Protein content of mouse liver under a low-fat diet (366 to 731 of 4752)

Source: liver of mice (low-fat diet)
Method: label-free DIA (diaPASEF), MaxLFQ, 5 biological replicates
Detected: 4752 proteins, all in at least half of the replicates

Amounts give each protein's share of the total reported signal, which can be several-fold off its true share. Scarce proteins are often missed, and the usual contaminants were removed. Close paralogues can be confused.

| rank | gene | description | share (%) |
| --- | --- | --- | --- |
| 366 | Rab1a | small monomeric GTPase | 0.061 |
| 367 | Prdx3 | Thioredoxin-dependent peroxide reductase, mitochondrial | 0.06 |
| 368 | Psmb1 | Proteasome subunit beta type-1 | 0.06 |
| 369 | Mup20 | Major urinary protein 20 | 0.06 |
| 370 | Maob | Amine oxidase [flavin-containing] B | 0.06 |
| 371 | Ugt3a2 | UDP-glucuronosyltransferase 3A2 | 0.06 |
| 372 | Suclg1 | Succinate--CoA ligase [ADP/GDP-forming] subunit alpha, mitochondrial | 0.06 |
| 373 | Nit2 | Omega-amidase NIT2 | 0.059 |
| 374 | Spr |  | 0.059 |
| 375 | Aldh9a1 | 4-trimethylaminobutyraldehyde dehydrogenase | 0.059 |
| 376 | Sfxn1 | Sideroflexin-1 | 0.059 |
| 377 | Pbld1 | Phenazine biosynthesis-like protein domain containing 1 | 0.059 |
| 378 | Cyp2c50 | Cytochrome P450 2C50 | 0.059 |
| 379 | Gstm6 | Glutathione S-transferase Mu 6 | 0.059 |
| 380 | Aadac | Arylacetamide deacetylase | 0.059 |
| 381 | Cyp3a11 | Cytochrome P450 3A11 | 0.058 |
| 382 | Pipox | Peroxisomal sarcosine oxidase | 0.058 |
| 383 | Pck1 | Phosphoenolpyruvate carboxykinase, cytosolic [GTP] | 0.058 |
| 384 | Cpt2 | Carnitine O-palmitoyltransferase 2, mitochondrial | 0.058 |
| 385 | Mtnd5 | NADH-ubiquinone oxidoreductase chain 5 | 0.058 |
| 386 | Gstk1 | Glutathione S-transferase kappa 1 | 0.058 |
| 387 | Myh9 | Myosin-9 | 0.057 |
| 388 | Rps25 | Small ribosomal subunit protein eS25 | 0.057 |
| 389 | Rplp0 | Large ribosomal subunit protein uL10 | 0.057 |
| 390 | Rap1b | Ras-related protein Rap-1b | 0.057 |
| 391 | Hsd17b13 | 17-beta-hydroxysteroid dehydrogenase 13 | 0.056 |
| 392 | Cct4 | T-complex protein 1 subunit delta | 0.056 |
| 393 | Gstt1 | Glutathione S-transferase theta-1 | 0.056 |
| 394 | Lcp1 | Plastin-2 | 0.056 |
| 395 | Dhfr | Dihydrofolate reductase | 0.056 |
| 396 | Rpl35 | Large ribosomal subunit protein uL29 | 0.056 |
| 397 | Arpc4 | Actin-related protein 2/3 complex subunit 4 | 0.056 |
| 398 | Ndufs2 | NADH dehydrogenase [ubiquinone] iron-sulfur protein 2, mitochondrial | 0.056 |
| 399 | Cyp3a13 | Cytochrome P450 3A13 | 0.056 |
| 400 | Actn4 | Alpha-actinin-4 | 0.056 |
| 401 | Hoga1 | 4-hydroxy-2-oxoglutarate aldolase, mitochondrial | 0.056 |
| 402 | Fmo1 | Flavin-containing monooxygenase 1 | 0.055 |
| 403 | Vdac1 | Non-selective voltage-gated ion channel VDAC1 | 0.055 |
| 404 | Rps24 | Small ribosomal subunit protein eS24 | 0.055 |
| 405 | Gstm7 | Glutathione S-transferase Mu 7 | 0.055 |
| 406 | Rpl6 | Large ribosomal subunit protein eL6 | 0.055 |
| 407 | Rpl4 | Large ribosomal subunit protein uL4 | 0.055 |
| 408 | Serpina1a | Alpha-1-antitrypsin 1-1 | 0.055 |
| 409 | Mtarc1 | Mitochondrial amidoxime-reducing component 1 | 0.055 |
| 410 | Etfdh | Electron transfer flavoprotein-ubiquinone oxidoreductase, mitochondrial | 0.054 |
| 411 | Rdh16 | Retinol dehydrogenase 16 | 0.054 |
| 412 | Acadm | Medium-chain specific acyl-CoA dehydrogenase, mitochondrial | 0.054 |
| 413 | Ndufa10 | NADH dehydrogenase [ubiquinone] 1 alpha subcomplex subunit 10, mitochondrial | 0.054 |
| 414 | Msra | Mitochondrial peptide methionine sulfoxide reductase | 0.053 |
| 415 | Cycs | Cytochrome c, somatic | 0.053 |
| 416 | Akr7a2 | Aflatoxin B1 aldehyde reductase member 2 | 0.053 |
| 417 | Rps16 | Small ribosomal subunit protein uS9 | 0.053 |
| 418 | Crot | Peroxisomal carnitine O-octanoyltransferase | 0.053 |
| 419 | Ces1 | Liver carboxylesterase 1 | 0.053 |
| 420 | Grhpr | Glyoxylate reductase/hydroxypyruvate reductase | 0.053 |
| 421 | Rps3 | Small ribosomal subunit protein uS3 | 0.053 |
| 422 | Tf | Serotransferrin | 0.052 |
| 423 | Hnrnpk | Heterogeneous nuclear ribonucleoprotein K | 0.052 |
| 424 | Pdia6 |  | 0.052 |
| 425 | Kyat3 | Kynurenine--oxoglutarate transaminase 3 | 0.052 |
| 426 | Hnrnpab | Heterogeneous nuclear ribonucleoprotein A/B | 0.052 |
| 427 | Cyb5b | Cytochrome b5 type B | 0.052 |
| 428 | Shmt2 | Serine hydroxymethyltransferase, mitochondrial | 0.051 |
| 429 | Csad | Cysteine sulfinic acid decarboxylase | 0.051 |
| 430 | Dcxr | L-xylulose reductase | 0.051 |
| 431 | Hagh | Hydroxyacylglutathione hydrolase, mitochondrial | 0.05 |
| 432 | Tmed2 | Transmembrane emp24 domain-containing protein 2 | 0.05 |
| 433 | Tmem14c | Transmembrane protein 14C | 0.05 |
| 434 | Cisd1 | CDGSH iron-sulfur domain-containing protein 1 | 0.05 |
| 435 | Septin10 | Septin-10 | 0.05 |
| 436 | Serpina1b | Alpha-1-antitrypsin 1-2 | 0.05 |
| 437 | Slc10a1 | Hepatic sodium/bile acid cotransporter | 0.05 |
| 438 | Kpnb1 | Importin subunit beta-1 | 0.05 |
| 439 | Apoe | Apolipoprotein E | 0.05 |
| 440 | Psma2 | Proteasome subunit alpha type-2 | 0.05 |
| 441 | Pdhb | Pyruvate dehydrogenase E1 component subunit beta, mitochondrial | 0.05 |
| 442 | Rpl19 | Large ribosomal subunit protein eL19 | 0.05 |
| 443 | Tubb2a | Tubulin beta-2A chain | 0.049 |
| 444 | Ptgr3 | Prostaglandin reductase-3 | 0.049 |
| 445 | Cyp1a2 | Cytochrome P450 1A2 | 0.049 |
| 446 | Surf4 | Surfeit locus protein 4 | 0.049 |
| 447 | Aspdh | Aspartate dehydrogenase domain-containing protein | 0.049 |
| 448 | Eif3f | Eukaryotic translation initiation factor 3 subunit F | 0.049 |
| 449 | Ppib | Peptidyl-prolyl cis-trans isomerase B | 0.049 |
| 450 | Taldo1 | Transaldolase | 0.049 |
| 451 | Psme2 | Proteasome activator complex subunit 2 | 0.049 |
| 452 | Vars1 | Valine--tRNA ligase | 0.049 |
| 453 | Cyp2a12 | Cytochrome P450 2A12 | 0.049 |
| 454 | Rps2 | Small ribosomal subunit protein uS5 | 0.048 |
| 455 | Psmb7 | Proteasome subunit beta type-7 | 0.048 |
| 456 | Iah1 | Isoamyl acetate-hydrolyzing esterase 1 homolog | 0.048 |
| 457 | Hyou1 | Hypoxia up-regulated protein 1 | 0.048 |
| 458 | Rpl14 | Large ribosomal subunit protein eL14 | 0.048 |
| 459 | Eno3 | Beta-enolase | 0.047 |
| 460 | Rps13 | Small ribosomal subunit protein uS15 | 0.047 |
| 461 | Rps5 | Small ribosomal subunit protein uS7 | 0.047 |
| 462 | Npm1 | Nucleophosmin | 0.047 |
| 463 | Tmem205 | Transmembrane protein 205 | 0.047 |
| 464 | Gpt | Alanine aminotransferase 1 | 0.047 |
| 465 | Gstm3 | Glutathione S-transferase Mu 3 | 0.047 |
| 466 | Por | NADPH--cytochrome P450 reductase | 0.047 |
| 467 | Cox6b1 | Cytochrome c oxidase subunit 6B1 | 0.047 |
| 468 | Mccc2 | Methylcrotonoyl-CoA carboxylase beta chain, mitochondrial | 0.047 |
| 469 | Rab10 | Ras-related protein Rab-10 | 0.047 |
| 470 | Prodh | Proline dehydrogenase 1, mitochondrial | 0.047 |
| 471 | Rnh1 | Ribonuclease inhibitor | 0.046 |
| 472 | Pdxk | Pyridoxal kinase | 0.046 |
| 473 | Rpl9 | Large ribosomal subunit protein uL6 | 0.046 |
| 474 | Coasy | Bifunctional coenzyme A synthase | 0.046 |
| 475 | Amdhd1 | Probable imidazolonepropionase | 0.046 |
| 476 | Rpl7a | Large ribosomal subunit protein eL8 | 0.046 |
| 477 | Rps8 | Small ribosomal subunit protein eS8 | 0.046 |
| 478 | Eif5a | Eukaryotic translation initiation factor 5A-1 | 0.046 |
| 479 | Agxt2 | Alanine--glyoxylate aminotransferase 2, mitochondrial | 0.046 |
| 480 | Sec23a | Protein transport protein Sec23A | 0.046 |
| 481 | Slc25a20 | Mitochondrial carnitine/acylcarnitine carrier protein | 0.045 |
| 482 | Gys2 | Glycogen [starch] synthase, liver | 0.045 |
| 483 | Papss2 | Bifunctional 3'-phosphoadenosine 5'-phosphosulfate synthase 2 | 0.045 |
| 484 | Aadat | Kynurenine/alpha-aminoadipate aminotransferase, mitochondrial | 0.045 |
| 485 | Echdc3 | Enoyl-CoA hydratase domain-containing protein 3, mitochondrial | 0.045 |
| 486 | Gldc | Glycine dehydrogenase (decarboxylating), mitochondrial | 0.045 |
| 487 | Grpel1 | GrpE protein homolog 1, mitochondrial | 0.045 |
| 488 | Hibadh | 3-hydroxyisobutyrate dehydrogenase, mitochondrial | 0.045 |
| 489 | Pgrmc1 | Membrane-associated progesterone receptor component 1 | 0.045 |
| 490 | Mup3 |  | 0.045 |
| 491 | Cyp2c70 | Cytochrome P450 2C70 | 0.044 |
| 492 | Ddx3x | ATP-dependent RNA helicase DDX3X | 0.044 |
| 493 | Rpl13a | Large ribosomal subunit protein uL13 | 0.044 |
| 494 | Cct3 | T-complex protein 1 subunit gamma | 0.044 |
| 495 | Xdh | Xanthine dehydrogenase/oxidase | 0.044 |
| 496 | Ugt1a6b | UDP-glucuronosyltransferase | 0.044 |
| 497 | Rpl15 | Large ribosomal subunit protein eL15 | 0.044 |
| 498 | Cyp2d22 |  | 0.044 |
| 499 | Atp5pf | ATP synthase peripheral stalk subunit F6, mitochondrial | 0.044 |
| 500 | Akr1c13 | Aldo-keto reductase family 1 member C13 | 0.043 |
| 501 | Vcl | Vinculin | 0.043 |
| 502 | Rpl23a | Large ribosomal subunit protein uL23 | 0.043 |
| 503 | Ttc38 | Tetratricopeptide repeat protein 38 | 0.043 |
| 504 | Pls3 | Plastin-3 | 0.043 |
| 505 | Cutc | Copper homeostasis protein cutC homolog | 0.043 |
| 506 | Echdc1 | Ethylmalonyl-CoA decarboxylase | 0.043 |
| 507 | Stoml2 | Stomatin-like protein 2, mitochondrial | 0.043 |
| 508 | Hsp90aa1 | Heat shock protein HSP 90-alpha | 0.043 |
| 509 | Rpl17 | Large ribosomal subunit protein uL22 | 0.043 |
| 510 | Rpl12 | Large ribosomal subunit protein uL11 | 0.043 |
| 511 | Immt | MICOS complex subunit MIC60 | 0.043 |
| 512 | Cct7 | T-complex protein 1 subunit eta | 0.043 |
| 513 | Rpl23 | Large ribosomal subunit protein uL14 | 0.042 |
| 514 | Akr1e2 | 1,5-anhydro-D-fructose reductase | 0.042 |
| 515 | Lrrc59 | Leucine-rich repeat-containing protein 59 | 0.042 |
| 516 | Cct8 | T-complex protein 1 subunit theta | 0.042 |
| 517 | Atp5mk | ATP synthase F(0) complex subunit k, mitochondrial | 0.042 |
| 518 | Arf5 | ADP-ribosylation factor 5 | 0.042 |
| 519 | Hnrnpa3 | Heterogeneous nuclear ribonucleoprotein A3 | 0.042 |
| 520 | Hdlbp | Vigilin | 0.042 |
| 521 | Decr2 | Peroxisomal 2,4-dienoyl-CoA reductase [(3E)-enoyl-CoA-producing] | 0.042 |
| 522 | Rack1 | Small ribosomal subunit protein RACK1 | 0.042 |
| 523 | Rpl3 | Large ribosomal subunit protein uL3 | 0.042 |
| 524 | Hspa4 |  | 0.041 |
| 525 | Ndufb8 | NADH dehydrogenase [ubiquinone] 1 beta subcomplex subunit 8, mitochondrial | 0.041 |
| 526 | Slc25a11 | Mitochondrial 2-oxoglutarate/malate carrier protein | 0.041 |
| 527 | Ugt1a6 | UDP-glucuronosyltransferase 1A6 | 0.041 |
| 528 | Rpn1 | Dolichyl-diphosphooligosaccharide--protein glycosyltransferase subunit 1 | 0.041 |
| 529 | Rpl5 | Large ribosomal subunit protein uL18 | 0.041 |
| 530 | Aldh1b1 | Aldehyde dehydrogenase X, mitochondrial | 0.04 |
| 531 | Ganab | Neutral alpha-glucosidase AB | 0.04 |
| 532 | Cs | Citrate synthase, mitochondrial | 0.04 |
| 533 | Ssr4 | Translocon-associated protein subunit delta | 0.04 |
| 534 | Akr1c19 | Aldo-keto reductase family 1, member C19 | 0.04 |
| 535 | Psmb3 | Proteasome subunit beta type-3 | 0.04 |
| 536 | Psap | Prosaposin | 0.04 |
| 537 | Sec14l4 | SEC14-like protein 4 | 0.04 |
| 538 | Anp32a | Acidic leucine-rich nuclear phosphoprotein 32 family member A | 0.04 |
| 539 | Mup17 | Major urinary protein 17 | 0.04 |
| 540 | Vapa | Vesicle-associated membrane protein-associated protein A | 0.04 |
| 541 | Lhpp | Phospholysine phosphohistidine inorganic pyrophosphate phosphatase | 0.039 |
| 542 | Cct5 | T-complex protein 1 subunit epsilon | 0.039 |
| 543 | Scd1 | Acyl-CoA desaturase 1 | 0.039 |
| 544 | Gss | Glutathione synthetase | 0.039 |
| 545 | Tpm3 | Tropomyosin alpha-3 chain | 0.039 |
| 546 | Rps19 | Small ribosomal subunit protein eS19 | 0.039 |
| 547 | C1qbp |  | 0.039 |
| 548 | Sec61a1 | Protein transport protein Sec61 subunit alpha isoform 1 | 0.039 |
| 549 | Ndufa8 | NADH dehydrogenase [ubiquinone] 1 alpha subcomplex subunit 8 | 0.039 |
| 550 | Cmpk1 | UMP-CMP kinase | 0.039 |
| 551 | Hnrnph1 | Heterogeneous nuclear ribonucleoprotein H | 0.039 |
| 552 | Aldh5a1 | Succinate-semialdehyde dehydrogenase, mitochondrial | 0.038 |
| 553 | Acbd5 | Acyl-CoA-binding domain-containing protein 5 | 0.038 |
| 554 | Pgls | 6-phosphogluconolactonase | 0.038 |
| 555 | Aldh16a1 | Aldehyde dehydrogenase family 16 member A1 | 0.038 |
| 556 | Mtx2 | Metaxin-2 | 0.038 |
| 557 | Ctsd | Cathepsin D | 0.038 |
| 558 | Psmb4 | Proteasome subunit beta type-4 | 0.038 |
| 559 | Bckdhb | 2-oxoisovalerate dehydrogenase subunit beta, mitochondrial | 0.038 |
| 560 | Trap1 | Heat shock protein 75 kDa, mitochondrial | 0.038 |
| 561 | Mri1 | Methylthioribose-1-phosphate isomerase | 0.038 |
| 562 | Ola1 | Obg-like ATPase 1 | 0.037 |
| 563 | Qprt | Nicotinate-nucleotide pyrophosphorylase [carboxylating] | 0.037 |
| 564 | Suox | Sulfite oxidase, mitochondrial | 0.037 |
| 565 | Ptgr2 | Prostaglandin reductase 2 | 0.037 |
| 566 | Rab33b | Ras-related protein Rab-33B | 0.037 |
| 567 | Iqgap2 | Ras GTPase-activating-like protein IQGAP2 | 0.037 |
| 568 | Nt5c | 5'(3')-deoxyribonucleotidase, cytosolic type | 0.037 |
| 569 | Psmb6 | Proteasome subunit beta type-6 | 0.037 |
| 570 | Stt3a | Dolichyl-diphosphooligosaccharide--protein glycosyltransferase subunit STT3A | 0.037 |
| 571 | Gsto1 | Glutathione S-transferase omega-1 | 0.037 |
| 572 | Fth1 | Ferritin heavy chain | 0.037 |
| 573 | Psmc1 | 26S proteasome regulatory subunit 4 | 0.036 |
| 574 | Rps11 | Small ribosomal subunit protein uS17 | 0.036 |
| 575 | Serpina3k | Serine (or cysteine) peptidase inhibitor, clade A, member 3K | 0.036 |
| 576 | Tdo2 | Tryptophan 2,3-dioxygenase | 0.036 |
| 577 | Mug1 | Murinoglobulin-1 | 0.036 |
| 578 | Cyp2c54 | Cytochrome P450 2C54 | 0.036 |
| 579 | Arf3 | ADP-ribosylation factor 3 | 0.036 |
| 580 | Plpbp | Pyridoxal phosphate homeostasis protein | 0.036 |
| 581 | Gcat | 2-amino-3-ketobutyrate coenzyme A ligase, mitochondrial | 0.036 |
| 582 | Pecr | Peroxisomal trans-2-enoyl-CoA reductase | 0.036 |
| 583 | Atad3a | ATPase family AAA domain-containing protein 3A | 0.036 |
| 584 | Pon1 | Serum paraoxonase/arylesterase 1 | 0.035 |
| 585 | Abcb11 | Bile salt export pump | 0.035 |
| 586 | Tufm | Elongation factor Tu, mitochondrial | 0.035 |
| 587 | Pdia4 | Protein disulfide-isomerase A4 | 0.035 |
| 588 | Lgals9 | Galectin-9 | 0.035 |
| 589 | Hao1 | 2-Hydroxyacid oxidase 1 | 0.035 |
| 590 | Copb1 | Coatomer subunit beta | 0.035 |
| 591 | Rps15a | Small ribosomal subunit protein uS8 | 0.035 |
| 592 | Eef1b | Elongation factor 1-beta | 0.035 |
| 593 | Psmd2 | 26S proteasome non-ATPase regulatory subunit 2 | 0.035 |
| 594 | Tmco1 | Calcium load-activated calcium channel | 0.035 |
| 595 | H6pd | GDH/6PGL endoplasmic bifunctional protein | 0.035 |
| 596 | Ap1b1 | AP-1 complex subunit beta-1 | 0.035 |
| 597 | Psma6 | Proteasome subunit alpha type-6 | 0.035 |
| 598 | Rpl10a | Ribosomal protein | 0.035 |
| 599 | Sec22b | Vesicle-trafficking protein SEC22b | 0.035 |
| 600 | Mrpl12 | Large ribosomal subunit protein bL12m | 0.035 |
| 601 | Serbp1 | SERPINE1 mRNA-binding protein 1 | 0.034 |
| 602 | Ugt3a1 | UDP-glucuronosyltransferase 3A1 | 0.034 |
| 603 | Psmc6 | 26S proteasome regulatory subunit 10B | 0.034 |
| 604 | Erap1 | Endoplasmic reticulum aminopeptidase 1 | 0.034 |
| 605 | Idh2 | Isocitrate dehydrogenase [NADP], mitochondrial | 0.034 |
| 606 | Aox1 | aldehyde oxidase | 0.034 |
| 607 | Arhgdia | Rho GDP-dissociation inhibitor 1 | 0.034 |
| 608 | Dstn | Destrin | 0.034 |
| 609 | Ube2l3 | Ubiquitin-conjugating enzyme E2 L3 | 0.034 |
| 610 | Fmo5 | Flavin-containing monooxygenase 5 | 0.034 |
| 611 | Pcbp1 | Poly(rC)-binding protein 1 | 0.033 |
| 612 | Sec31a | Protein transport protein Sec31A | 0.033 |
| 613 | Mogs | Mannosyl-oligosaccharide glucosidase | 0.033 |
| 614 | Lypla1 | Acyl-protein thioesterase 1 | 0.033 |
| 615 | Ech1 | Delta(3,5)-Delta(2,4)-dienoyl-CoA isomerase, mitochondrial | 0.033 |
| 616 | Vdac2 | Non-selective voltage-gated ion channel VDAC2 | 0.033 |
| 617 | Ndufab1 | Acyl carrier protein, mitochondrial | 0.033 |
| 618 | Psmd14 | 26S proteasome non-ATPase regulatory subunit 14 | 0.033 |
| 619 | Hint2 | Adenosine 5'-monophosphoramidase HINT2 | 0.033 |
| 620 | Eef1d |  | 0.033 |
| 621 | Naca | Nascent polypeptide-associated complex subunit alpha, muscle-specific form | 0.033 |
| 622 | Ssr1 | Translocon-associated protein subunit alpha | 0.033 |
| 623 | Psma5 | Proteasome subunit alpha type-5 | 0.033 |
| 624 | Hnrnpu | Heterogeneous nuclear ribonucleoprotein U | 0.033 |
| 625 | Arl1 | ADP-ribosylation factor-like protein 1 | 0.033 |
| 626 | Atp1a1 | Sodium/potassium-transporting ATPase subunit alpha-1 | 0.033 |
| 627 | Aars1 | Alanine--tRNA ligase, cytoplasmic | 0.032 |
| 628 | Gls2 | Glutaminase liver isoform, mitochondrial | 0.032 |
| 629 | Ebp | 3-beta-hydroxysteroid-Delta(8),Delta(7)-isomerase | 0.032 |
| 630 | Fgb | Fibrinogen beta chain | 0.032 |
| 631 | Dhtkd1 | 2-oxoadipate dehydrogenase complex component E1 | 0.032 |
| 632 | Gchfr | GTP cyclohydrolase 1 feedback regulatory protein | 0.032 |
| 633 | Pdha1 | Pyruvate dehydrogenase E1 component subunit alpha, somatic form, mitochondrial | 0.032 |
| 634 | Cand1 | Cullin-associated NEDD8-dissociated protein 1 | 0.032 |
| 635 | Dlst | Dihydrolipoyllysine-residue succinyltransferase component of 2-oxoglutarate dehydrogenase complex, mitochondrial | 0.032 |
| 636 | Slc25a12 | Electrogenic aspartate/glutamate antiporter SLC25A12, mitochondrial | 0.032 |
| 637 | Lrpprc | Leucine-rich PPR motif-containing protein, mitochondrial | 0.032 |
| 638 | Snd1 | Staphylococcal nuclease domain-containing protein 1 | 0.032 |
| 639 | Gatd3 | Glutamine amidotransferase-like class 1 domain-containing protein 3, mitochondrial | 0.032 |
| 640 | Timm13 | Mitochondrial import inner membrane translocase subunit Tim13 | 0.032 |
| 641 | Txn2 | Thioredoxin, mitochondrial | 0.032 |
| 642 | Fermt2 | Fermitin family homolog 2 | 0.032 |
| 643 | Cpox | Oxygen-dependent coproporphyrinogen-III oxidase, mitochondrial | 0.032 |
| 644 | Cbs | Cystathionine beta-synthase | 0.032 |
| 645 | Txnrd1 | Thioredoxin reductase 1, cytoplasmic | 0.032 |
| 646 | Gamt | Guanidinoacetate N-methyltransferase | 0.031 |
| 647 | Nherf1 | Na(+)/H(+) exchange regulatory cofactor NHE-RF1 | 0.031 |
| 648 | Pm20d1 | N-fatty-acyl-amino acid synthase/hydrolase PM20D1 | 0.031 |
| 649 | Acy1 | N-acyl-aliphatic-L-amino acid amidohydrolase | 0.031 |
| 650 | Thrsp | Thyroid hormone-inducible hepatic protein | 0.031 |
| 651 | Sec61b | Protein transport protein Sec61 subunit beta | 0.031 |
| 652 | Isoc1 | Isochorismatase domain-containing protein 1 | 0.031 |
| 653 | Sec24c | SEC24 homolog C, COPII coat complex component | 0.031 |
| 654 | Prdx4 | Peroxiredoxin-4 | 0.031 |
| 655 | S100a1 |  | 0.031 |
| 656 | Cryz | Quinone oxidoreductase | 0.031 |
| 657 | Faah | Fatty-acid amide hydrolase 1 | 0.031 |
| 658 | Ugt2b37 |  | 0.031 |
| 659 | Mtpn | Myotrophin | 0.031 |
| 660 | Hsd3b5 | NADPH-dependent 3-keto-steroid reductase Hsd3b5 | 0.031 |
| 661 | Gstt3 | Glutathione S-transferase theta-3 | 0.031 |
| 662 | Tubb5 | Tubulin beta-5 chain | 0.031 |
| 663 | Slc35d1 | Nucleotide sugar transporter SLC35D1 | 0.03 |
| 664 | Agxt | Alanine--glyoxylate aminotransferase | 0.03 |
| 665 | Tecr | Very-long-chain enoyl-CoA reductase | 0.03 |
| 666 | Scly | Selenocysteine lyase | 0.03 |
| 667 | Ptms | Parathymosin | 0.03 |
| 668 | Ptbp1 | Polypyrimidine tract-binding protein 1 | 0.03 |
| 669 | Acaca | Acetyl-CoA carboxylase 1 | 0.03 |
| 670 | Rpl8 | Large ribosomal subunit protein uL2 | 0.03 |
| 671 | Tln1 | Talin-1 | 0.03 |
| 672 | Cndp2 | Cytosolic non-specific dipeptidase | 0.03 |
| 673 | Rps9 | Small ribosomal subunit protein uS4 | 0.03 |
| 674 | Canx | Calnexin | 0.03 |
| 675 | Adhfe1 | Hydroxyacid-oxoacid transhydrogenase, mitochondrial | 0.03 |
| 676 | Cox7a2 | Cytochrome c oxidase subunit 7A2, mitochondrial | 0.029 |
| 677 | Rpl37a | Large ribosomal subunit protein eL43 | 0.029 |
| 678 | Btf3l4 | Transcription factor BTF3 homolog 4 | 0.029 |
| 679 | Flnb | Filamin-B | 0.029 |
| 680 | Matr3 | Matrin-3 | 0.029 |
| 681 | Tspo | Translocator protein | 0.029 |
| 682 | Eci2 | Enoyl-CoA delta isomerase 2 | 0.029 |
| 683 | Rps28 | Small ribosomal subunit protein eS28 | 0.029 |
| 684 | Hsd17b6 | 17-beta-hydroxysteroid dehydrogenase type 6 | 0.029 |
| 685 | Chdh | Choline dehydrogenase, mitochondrial | 0.029 |
| 686 | Ggcx | Vitamin K-dependent gamma-carboxylase | 0.029 |
| 687 | Gck | Hexokinase-4 | 0.028 |
| 688 | Dpp4 | Dipeptidyl peptidase 4 | 0.028 |
| 689 | Pcca | Propionyl-CoA carboxylase alpha chain, mitochondrial | 0.028 |
| 690 | Ybx1 | Y-box-binding protein 1 | 0.028 |
| 691 | Eif3a | Eukaryotic translation initiation factor 3 subunit A | 0.028 |
| 692 | Nars1 | Asparagine--tRNA ligase, cytoplasmic | 0.028 |
| 693 | Rbmxl1 | RNA binding motif protein, X-linked-like-1 | 0.028 |
| 694 | Map4 | Microtubule-associated protein 4 | 0.028 |
| 695 | Psmd13 | 26S proteasome non-ATPase regulatory subunit 13 | 0.028 |
| 696 | Pon3 | Serum paraoxonase/lactonase 3 | 0.028 |
| 697 | Mlycd | Malonyl-CoA decarboxylase, mitochondrial | 0.028 |
| 698 | Sptan1 | Spectrin alpha chain, non-erythrocytic 1 | 0.028 |
| 699 | Lta4h | Leukotriene A-4 hydrolase | 0.028 |
| 700 | Hsd3b9 | Hydroxy-delta-5-steroid dehydrogenase, 3 beta- and steroid delta-isomerase 9 | 0.028 |
| 701 | Amacr | Alpha-methylacyl-CoA racemase | 0.028 |
| 702 | Bckdha |  | 0.028 |
| 703 | Rpl24 | Large ribosomal subunit protein eL24 | 0.028 |
| 704 | Slc25a15 | Mitochondrial ornithine transporter 1 | 0.028 |
| 705 | Aldh1a7 | Aldehyde dehydrogenase, cytosolic 1 | 0.028 |
| 706 | Ppp2r1b | Serine/threonine-protein phosphatase 2A 65 kDa regulatory subunit A beta isoform | 0.028 |
| 707 | Dhx9 | ATP-dependent RNA helicase A | 0.027 |
| 708 | Ahsg | Alpha-2-HS-glycoprotein | 0.027 |
| 709 | Pcbp2 | Poly(rC)-binding protein 2 | 0.027 |
| 710 | Slc25a1 | Tricarboxylate transport protein, mitochondrial | 0.027 |
| 711 | Pa2g4 | Proliferation-associated protein 2G4 | 0.027 |
| 712 | Ppp1cc | Serine/threonine-protein phosphatase PP1-gamma catalytic subunit | 0.027 |
| 713 | Fkbp2 | Peptidyl-prolyl cis-trans isomerase FKBP2 | 0.027 |
| 714 | Uqcrq | Cytochrome b-c1 complex subunit 8 | 0.027 |
| 715 | Myo1c | Unconventional myosin-Ic | 0.027 |
| 716 | Fga | Fibrinogen alpha chain | 0.027 |
| 717 | Acp6 | Lysophosphatidic acid phosphatase type 6 | 0.027 |
| 718 | Ndufa2 | NADH dehydrogenase [ubiquinone] 1 alpha subcomplex subunit 2 | 0.027 |
| 719 | Manf | Mesencephalic astrocyte-derived neurotrophic factor | 0.027 |
| 720 | Acss2 | Acetyl-coenzyme A synthetase, cytoplasmic | 0.027 |
| 721 | Gpd2 | Glycerol-3-phosphate dehydrogenase, mitochondrial | 0.027 |
| 722 | Cyp4v2 | Cytochrome P450 4V2 | 0.027 |
| 723 | Tardbp | TAR DNA-binding protein 43 | 0.027 |
| 724 | Serpinc1 | Antithrombin-III | 0.027 |
| 725 | Iigp1 | Interferon-inducible GTPase 1 | 0.026 |
| 726 | Gsta4 | Glutathione S-transferase A4 | 0.026 |
| 727 | Galk1 | Galactokinase | 0.026 |
| 728 | Calm1/Calm2/Calm3 | Calmodulin-1 | 0.026 |
| 729 | Mlec | Malectin | 0.026 |
| 730 | Ndufv1 | NADH dehydrogenase [ubiquinone] flavoprotein 1, mitochondrial | 0.026 |
| 731 | Uqcrh | Cytochrome b-c1 complex subunit 6, mitochondrial | 0.026 |